Caenorhabditis elegans CELE_F26A3.1 (Lipid droplet-associated hydrolase) [Q93595]

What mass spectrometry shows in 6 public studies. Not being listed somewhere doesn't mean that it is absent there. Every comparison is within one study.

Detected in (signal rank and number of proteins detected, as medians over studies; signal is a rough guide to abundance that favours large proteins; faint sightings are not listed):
- young adult  rank 2900 of 5200 (2 studies, 2400 to 3400)
- whole animal  rank 3200 of 5500 (2 studies, 2900 to 3600)
- whole organism  rank 3200 of 5300 (1 study)

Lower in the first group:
- whole L1 larvae of Caenorhabditis elegans (wild type N2); UV-B (60 mJ/cm2, 6 h) vs mock treatment: 1.6x (n=5)
- whole L1 larvae of Caenorhabditis elegans lin-52(n771) mutants; UV-B (60 mJ/cm2, 6 h) vs mock treatment: 1.9x (n=5)